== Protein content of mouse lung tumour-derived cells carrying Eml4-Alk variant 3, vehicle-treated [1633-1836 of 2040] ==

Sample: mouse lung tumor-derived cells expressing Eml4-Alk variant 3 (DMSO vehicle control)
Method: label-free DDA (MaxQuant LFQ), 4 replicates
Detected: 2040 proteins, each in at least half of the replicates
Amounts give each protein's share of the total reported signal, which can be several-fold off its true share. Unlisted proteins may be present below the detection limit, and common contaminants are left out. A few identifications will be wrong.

1633. Ylpm1 (YLP motif-containing protein 1) [Q9R0I7] | 22 ppm
1634. Hpcal1/Hpca (Hippocalcin-like protein 1) [P62748] | 22 ppm
1635. Hmgn5 (High mobility group nucleosome-binding domain-containing protein 5) [Q9JL35] | 22 ppm
1636. Prxl2a (Peroxiredoxin-like 2A) [Q9CYH2] | 22 ppm
1637. Utp20 (Small subunit processome component 20 homolog) [Q5XG71] | 22 ppm
1638. Ap1b1 (AP-1 complex subunit beta-1) [O35643] | 22 ppm
1639. Prune1 (Exopolyphosphatase PRUNE1) [Q8BIW1] | 21 ppm
1640. Eml2 (Echinoderm microtubule-associated protein-like 2) [Q7TNG5] | 21 ppm
1641. Csrp1 (Cysteine and glycine-rich protein 1) [P97315] | 21 ppm
1642. Dhx36 (ATP-dependent DNA/RNA helicase DHX36) [Q8VHK9] | 21 ppm
1643. Galnt1 (Polypeptide N-acetylgalactosaminyltransferase 1) [O08912] | 21 ppm
1644. Hmga1 (High mobility group protein HMG-I/HMG-Y) [P17095] | 21 ppm
1645. Snx6 (Sorting nexin-6) [Q6P8X1] | 21 ppm
1646. Dad1 (Dolichyl-diphosphooligosaccharide--protein glycosyltransferase subunit DAD1) [P61804] | 21 ppm
1647. Rprd1b (Regulation of nuclear pre-mRNA domain-containing protein 1B) [Q9CSU0] | 21 ppm
1648. Elac2 (Zinc phosphodiesterase ELAC protein 2) [Q80Y81] | 21 ppm
1649. Cpt2 (Carnitine O-palmitoyltransferase 2, mitochondrial) [P52825] | 21 ppm
1650. Ilkap (Integrin-linked kinase-associated serine/threonine phosphatase 2C) [Q8R0F6] | 21 ppm
1651. Qdpr (Dihydropteridine reductase) [Q8BVI4] | 21 ppm
1652. Gnb1 (Guanine nucleotide-binding protein G(I)/G(S)/G(T) subunit beta-1) [P62874] | 21 ppm
1653. Prkaa1 (5'-AMP-activated protein kinase catalytic subunit alpha-1) [Q5EG47] | 21 ppm
1654. Ndufa12 (NADH dehydrogenase [ubiquinone] 1 alpha subcomplex subunit 12) [Q7TMF3] | 21 ppm
1655. Dap3 (Small ribosomal subunit protein mS29) [Q9ER88] | 21 ppm
1656. Mcu (Calcium uniporter protein, mitochondrial) [Q3UMR5] | 21 ppm
1657. Cavin2 (Caveolae-associated protein 2) [Q63918] | 21 ppm
1658. Xab2 (Pre-mRNA-splicing factor SYF1) [Q9DCD2] | 21 ppm
1659. Ifitm3 (Interferon-induced transmembrane protein 3) [Q9CQW9] | 21 ppm
1660. Nek7 (Serine/threonine-protein kinase Nek7) [Q9ES74] | 21 ppm
1661. Dhx38 (Pre-mRNA-splicing factor ATP-dependent RNA helicase PRP16) [Q80X98] | 20 ppm
1662. Aldh7a1 (Alpha-aminoadipic semialdehyde dehydrogenase) [Q9DBF1] | 20 ppm
1663. Hccs (Holocytochrome c-type synthase) [P53702] | 20 ppm
1664. Ahctf1 (Protein ELYS) [Q8CJF7] | 20 ppm
1665. Cpsf3 (Cleavage and polyadenylation specificity factor subunit 3) [Q9QXK7] | 20 ppm
1666. Tmx1 (Thioredoxin-related transmembrane protein 1) [Q8VBT0] | 20 ppm
1667. Emc8 (ER membrane protein complex subunit 8) [O70378] | 20 ppm
1668. Tm9sf2 (Transmembrane 9 superfamily member 2) [P58021] | 20 ppm
1669. Slc1a5 (Neutral amino acid transporter B(0)) [P51912] | 20 ppm
1670. Mlkl (Mixed lineage kinase domain-like protein) [Q9D2Y4] | 20 ppm
1671. Rcn2 (Reticulocalbin-2) [Q8BP92] | 20 ppm
1672. Tmed9 (Transmembrane emp24 domain-containing protein 9) [Q99KF1] | 20 ppm
1673. Hmgb3 (High mobility group protein B3) [O54879] | 19 ppm
1674. Carhsp1 (Calcium-regulated heat stable protein 1) [Q9CR86] | 19 ppm
1675. Brd4 (Bromodomain-containing protein 4) [Q9ESU6] | 19 ppm
1676. Ate1 (Arginyl-tRNA--protein transferase 1) [Q9Z2A5] | 19 ppm
1677. Srfbp1 (Serum response factor-binding protein 1) [Q9CZ91] | 19 ppm
1678. Sbno1 (Protein strawberry notch homolog 1) [Q689Z5] | 19 ppm
1679. Reep5 (Receptor expression-enhancing protein) [G3X8R0] | 19 ppm
1680. Taok1 (Serine/threonine-protein kinase TAO1) [Q5F2E8] | 19 ppm
1681. Ist1 (IST1 homolog) [Q9CX00] | 19 ppm
1682. Taf15 (TAF15 RNA polymerase II, TATA box binding protein (TBP)-associated factor) [Q8BQ46] | 19 ppm
1683. Snu13 (NHP2-like protein 1) [Q9D0T1] | 19 ppm
1684. Nub1 (NEDD8 ultimate buster 1) [P54729] | 19 ppm
1685. Cops4 (COP9 signalosome complex subunit 4) [O88544] | 19 ppm
1686. Rrp15 (RRP15-like protein) [Q9CYX7] | 19 ppm
1687. Spcs2 (Signal peptidase complex subunit 2) [Q9CYN2] | 19 ppm
1688. Stoml2 (Stomatin-like protein 2, mitochondrial) [Q99JB2] | 19 ppm
1689. Chaf1b (Chromatin assembly factor 1 subunit B) [Q9D0N7] | 19 ppm
1690. Rbm34 (RNA-binding protein 34) [Q8C5L7] | 19 ppm
1691. Niban1 (Protein Niban 1) [Q3UW53] | 19 ppm
1692. Rab21 (Ras-related protein Rab-21) [P35282] | 19 ppm
1693. Hectd1 (E3 ubiquitin-protein ligase HECTD1) [Q69ZR2] | 19 ppm
1694. Pgm3 (Phosphoacetylglucosamine mutase) [Q9CYR6] | 18 ppm
1695. Prdx3 (Thioredoxin-dependent peroxide reductase, mitochondrial) [P20108] | 18 ppm
1696. Pdhx (Pyruvate dehydrogenase protein X component, mitochondrial) [Q8BKZ9] | 18 ppm
1697. Sec61a1/Sec61a2 (Protein transport protein Sec61 subunit alpha isoform 1) [P61620] | 18 ppm
1698. Ptrh2 (Peptidyl-tRNA hydrolase 2, mitochondrial) [Q8R2Y8] | 18 ppm
1699. Mea1 (Male-enhanced antigen 1) [Q64327] | 18 ppm
1700. Ccnb1 (G2/mitotic-specific cyclin-B1) [P24860] | 18 ppm
1701. Septin8 (Septin-8) [Q8CHH9] | 18 ppm
1702. Nectin2 (Nectin-2) [P32507] | 18 ppm
1703. Cebpz (CCAAT/enhancer-binding protein zeta) [P53569] | 18 ppm
1704. Pcdh7 (Protocadherin 7) [A2RS43] | 18 ppm
1705. Sqstm1 (Sequestosome-1) [Q64337] | 18 ppm
1706. Ankfy1 (Rabankyrin-5) [Q810B6] | 18 ppm
1707. Cbr1 (Carbonyl reductase [NADPH] 1) [P48758] | 18 ppm
1708. Dnajc9 (DnaJ homolog subfamily C member 9) [Q91WN1] | 18 ppm
1709. Fosl2 (Fos-related antigen 2) [P47930] | 17 ppm
1710. Phf5a (PHD finger-like domain-containing protein 5A) [P83870] | 17 ppm
1711. Prdx5 (Peroxiredoxin-5, mitochondrial) [P99029] | 17 ppm
1712. Gpd1 (Glycerol-3-phosphate dehydrogenase [NAD(+)], cytoplasmic) [P13707] | 17 ppm
1713. Dlgap5 (Disks large-associated protein 5) [Q8K4R9] | 17 ppm
1714. Fbp2 (Fructose-1,6-bisphosphatase isozyme 2) [P70695] | 17 ppm
1715. Mrps9 (Small ribosomal subunit protein uS9m) [Q9D7N3] | 17 ppm
1716. Pgp (Glycerol-3-phosphate phosphatase) [Q8CHP8] | 17 ppm
1717. Hmgcs1 (Hydroxymethylglutaryl-CoA synthase, cytoplasmic) [Q8JZK9] | 17 ppm
1718. Wdr77 (Methylosome protein WDR77) [Q99J09] | 17 ppm
1719. Prkra (Interferon-inducible double-stranded RNA-dependent protein kinase activator A) [Q9WTX2] | 17 ppm
1720. Stx12 (Syntaxin-12) [Q9ER00] | 17 ppm
1721. Ctr9 (RNA polymerase-associated protein CTR9 homolog) [Q62018] | 17 ppm
1722. Prkacb (cAMP-dependent protein kinase catalytic subunit beta) [P68181] | 17 ppm
1723. Rap2b (Ras-related protein Rap-2b) [P61226] | 17 ppm
1724. Ube4b (Ubiquitin conjugation factor E4 B) [Q9ES00] | 17 ppm
1725. Strn3 (Striatin-3) [Q9ERG2] | 17 ppm
1726. Nudcd2 (NudC domain-containing protein 2) [Q9CQ48] | 17 ppm
1727. Lad1 (Ladinin-1) [P57016] | 17 ppm
1728. Dazap1 (DAZ-associated protein 1) [Q9JII5] | 17 ppm
1729. Trim33 (E3 ubiquitin-protein ligase TRIM33) [Q99PP7] | 16 ppm
1730. Snx27 (Sorting nexin-27) [Q3UHD6] | 16 ppm
1731. Arhgef7 (Rho guanine nucleotide exchange factor 7) [Q9ES28] | 16 ppm
1732. Gosr2 (Golgi SNAP receptor complex member 2) [O35166] | 16 ppm
1733. Llgl1 (Lethal(2) giant larvae protein homolog 1) [Q80Y17] | 16 ppm
1734. Mcl1 (Induced myeloid leukemia cell differentiation protein Mcl-1 homolog) [P97287] | 16 ppm
1735. Smarcb1 (SWI/SNF-related matrix-associated actin-dependent regulator of chromatin subfamily B member 1) [Q9Z0H3] | 16 ppm
1736. Ubxn1 (UBX domain-containing protein 1) [Q922Y1] | 16 ppm
1737. Stx5 (Syntaxin-5) [Q8K1E0] | 16 ppm
1738. LRWD1 (Leucine-rich repeat and WD repeat-containing protein 1) [Q8BUI3] | 16 ppm
1739. Nfs1 (Cysteine desulfurase) [Q9Z1J3] | 16 ppm
1740. Usp15 (Ubiquitin carboxyl-terminal hydrolase 15) [Q8R5H1] | 16 ppm
1741. Arl6ip5 (PRA1 family protein 3) [Q8R5J9] | 16 ppm
1742. Nid1 (Nidogen-1) [P10493] | 16 ppm
1743. Pelp1 (Proline-, glutamic acid- and leucine-rich protein 1) [Q9DBD5] | 16 ppm
1744. Ncor2 (Nuclear receptor corepressor 2) [Q9WU42] | 16 ppm
1745. Pcbd1 (Pterin-4-alpha-carbinolamine dehydratase) [P61458] | 16 ppm
1746. Aamp (Angio-associated migratory cell protein) [Q3TJ22] | 16 ppm
1747. Pgap1 (GPI inositol-deacylase) [Q3UUQ7] | 16 ppm
1748. Nptn (Neuroplastin) [P97300] | 16 ppm
1749. Ddx51 (ATP-dependent RNA helicase DDX51) [Q6P9R1] | 15 ppm
1750. Scamp2 (Secretory carrier-associated membrane protein 2) [Q9ERN0] | 15 ppm
1751. Adprs (ADP-ribosylhydrolase ARH3) [Q8CG72] | 15 ppm
1752. Ppl (Periplakin) [G5E898] | 15 ppm
1753. Prkca (Protein kinase C alpha type) [P20444] | 15 ppm
1754. Nip7 (60S ribosome subunit biogenesis protein NIP7 homolog) [Q9CXK8] | 15 ppm
1755. Rrp7a (Ribosomal RNA-processing protein 7 homolog A) [Q9D1C9] | 15 ppm
1756. Ppme1 (Protein phosphatase methylesterase 1) [Q8BVQ5] | 15 ppm
1757. Ndc1 (Nucleoporin NDC1) [Q8VCB1] | 15 ppm
1758. Dock7 (Dedicator of cytokinesis protein 7) [Q8R1A4] | 15 ppm
1759. Clpp (ATP-dependent Clp protease proteolytic subunit, mitochondrial) [O88696] | 15 ppm
1760. Stxbp1 (Syntaxin-binding protein 1) [O08599] | 15 ppm
1761. Emc1 (ER membrane protein complex subunit 1) [Q8C7X2] | 15 ppm
1762. Exosc5 (Exosome complex component RRP46) [Q9CRA8] | 15 ppm
1763. Nisch (Nischarin) [Q80TM9] | 15 ppm
1764. Fhl3 (Four and a half LIM domains protein 3) [Q9R059] | 15 ppm
1765. Ddi2 (Protein DDI1 homolog 2) [A2ADY9] | 15 ppm
1766. Nxn (Nucleoredoxin) [P97346] | 15 ppm
1767. Nol11 (Nucleolar protein 11) [Q8BJW5] | 15 ppm
1768. Top2b (DNA topoisomerase 2-beta) [Q64511] | 15 ppm
1769. Mrps34 (Small ribosomal subunit protein mS34) [Q9JIK9] | 15 ppm
1770. Plcg1 (1-phosphatidylinositol 4,5-bisphosphate phosphodiesterase gamma-1) [Q62077] | 15 ppm
1771. Stub1 (E3 ubiquitin-protein ligase CHIP) [Q9WUD1] | 15 ppm
1772. Ptpn1 (Tyrosine-protein phosphatase non-receptor type 1) [P35821] | 15 ppm
1773. Ptpn12 (Tyrosine-protein phosphatase non-receptor type 12) [P35831] | 15 ppm
1774. Ethe1 (Persulfide dioxygenase ETHE1, mitochondrial) [Q9DCM0] | 14 ppm
1775. Kif3b (Kinesin-like protein KIF3B) [Q61771] | 14 ppm
1776. Tmco1 (Calcium load-activated calcium channel) [Q921L3] | 14 ppm
1777. Gatm (Glycine amidinotransferase, mitochondrial) [Q9D964] | 14 ppm
1778. Glo1 (Lactoylglutathione lyase) [Q9CPU0] | 14 ppm
1779. Vwa5a (von Willebrand factor A domain-containing protein 5A) [Q99KC8] | 14 ppm
1780. Paox (Peroxisomal N(1)-acetyl-spermine/spermidine oxidase) [Q8C0L6] | 14 ppm
1781. Pin4 (Peptidyl-prolyl cis-trans isomerase NIMA-interacting 4) [Q9CWW6] | 14 ppm
1782. Flot2 (Flotillin-2) [Q60634] | 14 ppm
1783. Anapc1 (Anaphase-promoting complex subunit 1) [P53995] | 14 ppm
1784. Dlg1 (Disks large homolog 1) [Q811D0] | 14 ppm
1785. Esyt2 (Extended synaptotagmin-2) [Q3TZZ7] | 14 ppm
1786. Samm50 (Sorting and assembly machinery component 50 homolog) [Q8BGH2] | 14 ppm
1787. Snx3 (Sorting nexin-3) [O70492] | 14 ppm
1788. Ndufv3 (NADH:ubiquinone oxidoreductase core subunit V3) [Q3U422] | 14 ppm
1789. Smap1 (Stromal membrane-associated protein 1) [Q91VZ6] | 14 ppm
1790. Baiap2 (BAR/IMD domain-containing adapter protein 2) [Q8BKX1] | 14 ppm
1791. Cul4a (Cullin-4A) [Q3TCH7] | 14 ppm
1792. Dync1li2 (Cytoplasmic dynein 1 light intermediate chain 2) [Q6PDL0] | 14 ppm
1793. Chmp4b (Charged multivesicular body protein 4b) [Q9D8B3] | 14 ppm
1794. Bag2 (BAG family molecular chaperone regulator 2) [Q91YN9] | 14 ppm
1795. Cstf2 (Cleavage stimulation factor subunit 2) [Q8BIQ5] | 14 ppm
1796. Gaa (Lysosomal alpha-glucosidase) [P70699] | 14 ppm
1797. Mms19 (MMS19 nucleotide excision repair protein homolog) [Q9D071] | 14 ppm
1798. Apmap (Adipocyte plasma membrane-associated protein) [Q9D7N9] | 14 ppm
1799. Ubqln1 (Ubiquilin-1) [Q8R317] | 14 ppm
1800. Atp2b1 (Plasma membrane calcium-transporting ATPase 1) [G5E829] | 13 ppm
1801. Glrx5 (Glutaredoxin-related protein 5, mitochondrial) [Q80Y14] | 13 ppm
1802. Tial1 (Nucleolysin TIAR) [P70318] | 13 ppm
1803. Nfkb2 (Nuclear factor NF-kappa-B p100 subunit) [Q9WTK5] | 13 ppm
1804. Ago2 (Protein argonaute-2) [Q8CJG0] | 13 ppm
1805. Rad51ap1 (RAD51-associated protein 1) [Q8C551] | 13 ppm
1806. Gnl2 (Nucleolar GTP-binding protein 2) [Q99LH1] | 13 ppm
1807. Svil (Supervillin) [Q8K4L3] | 13 ppm
1808. Grwd1 (Glutamate-rich WD repeat-containing protein 1) [Q810D6] | 13 ppm
1809. Jmjd6 (Bifunctional arginine demethylase and lysyl-hydroxylase JMJD6) [Q9ERI5] | 13 ppm
1810. Gja1 (Gap junction alpha-1 protein) [P23242] | 13 ppm
1811. Pelo (Protein pelota homolog) [Q80X73] | 13 ppm
1812. Ptpn23 (Tyrosine-protein phosphatase non-receptor type 23) [Q6PB44] | 13 ppm
1813. Tmod3 (Tropomodulin-3) [Q9JHJ0] | 13 ppm
1814. Poldip2 (Polymerase delta-interacting protein 2) [Q91VA6] | 13 ppm
1815. Sephs1 (Selenide, water dikinase 1) [Q8BH69] | 13 ppm
1816. Oxsr1 (Serine/threonine-protein kinase OSR1) [Q6P9R2] | 13 ppm
1817. Osbpl3 (Oxysterol-binding protein-related protein 3) [Q9DBS9] | 13 ppm
1818. Cdipt (CDP-diacylglycerol--inositol 3-phosphatidyltransferase) [Q8VDP6] | 13 ppm
1819. Prpf38a (Pre-mRNA-splicing factor 38A) [Q4FK66] | 13 ppm
1820. Hspa13 (Heat shock 70 kDa protein 13) [Q8BM72] | 13 ppm
1821. Arfgap1 (ADP-ribosylation factor GTPase-activating protein 1) [Q9EPJ9] | 13 ppm
1822. Wdr26 (WD repeat-containing protein 26) [Q8C6G8] | 13 ppm
1823. Ap2a1 (AP-2 complex subunit alpha-1) [P17426] | 13 ppm
1824. Ppih (Peptidyl-prolyl cis-trans isomerase H) [Q9D868] | 13 ppm
1825. Lmnb2 (Lamin-B2) [P21619] | 13 ppm
1826. Smad3 (Mothers against decapentaplegic homolog 3) [Q8BUN5] | 13 ppm
1827. Oga (Protein O-GlcNAcase) [Q9EQQ9] | 12 ppm
1828. Ube2o ((E3-independent) E2 ubiquitin-conjugating enzyme UBE2O) [Q6ZPJ3] | 12 ppm
1829. Ehbp1l1 (EH domain binding protein 1-like 1) [E9QP49] | 12 ppm
1830. Crk (Adapter molecule crk) [Q64010] | 12 ppm
1831. Ubxn4 (UBX domain-containing protein 4) [Q8VCH8] | 12 ppm
1832. Cfl2 (Cofilin-2) [P45591] | 12 ppm
1833. Macf1 (Microtubule-actin cross-linking factor 1, isoforms 1/2/3/4) [Q9QXZ0] | 12 ppm
1834. Prps1 (Ribose-phosphate pyrophosphokinase 1) [Q9D7G0] | 12 ppm
1835. Clca3a1 (Calcium-activated chloride channel regulator 3A-1) [Q9QX15] | 12 ppm
1836. Spp1 (Osteopontin) [P10923] | 12 ppm